TCDM_03738, EF-hand domain-containing protein in Trypanosoma cruzi [V5DJB6]

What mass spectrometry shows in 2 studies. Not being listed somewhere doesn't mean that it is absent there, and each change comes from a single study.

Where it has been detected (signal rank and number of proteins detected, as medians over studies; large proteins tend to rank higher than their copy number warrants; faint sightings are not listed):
• cultured cells (Trypanosoma cruzi with Rattus norvegicus); #380 of 3100 (1 study)
• cultured cells; #940 of 3400 (2 studies, 670 to 1200)

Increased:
• metacyclic trypomastigotes vs epimastigotes [Trypanosoma cruzi Sylvio X10 metacyclic trypomastigotes purified from culture vs Trypanosoma cruzi Sylvio X10 epimastigotes from axenic culture]: 1.7x (n=4)
• amastigotes vs epimastigotes [Trypanosoma cruzi Sylvio X10 amastigotes purified from infected H9-C2 cardiomyocyte cultures vs Trypanosoma cruzi Sylvio X10 epimastigotes from axenic culture]: 3.9x (n=4)